**Mus musculus Dnah14 (Dynein, axonemal, heavy chain 14) [A0A140LIJ4]**

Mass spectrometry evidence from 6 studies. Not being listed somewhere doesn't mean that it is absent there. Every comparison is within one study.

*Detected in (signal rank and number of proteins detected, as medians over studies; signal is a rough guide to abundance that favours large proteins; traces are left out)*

- gonadal white adipocytes	no. 2400 of 7600 (1 study)
- naive CD4+ T cells	no. 1600 of 3100 (1 study)
- pluripotent stem cells	no. 4400 of 7000 (1 study)
- IMG microglial cells	no. 5400 of 8300 (1 study)
- lung	no. 6100 of 9700 (1 study)

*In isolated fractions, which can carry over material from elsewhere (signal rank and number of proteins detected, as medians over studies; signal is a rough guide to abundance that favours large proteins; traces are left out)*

- cytotoxic T cells, culture medium	no. 150 of 1000 (1 study)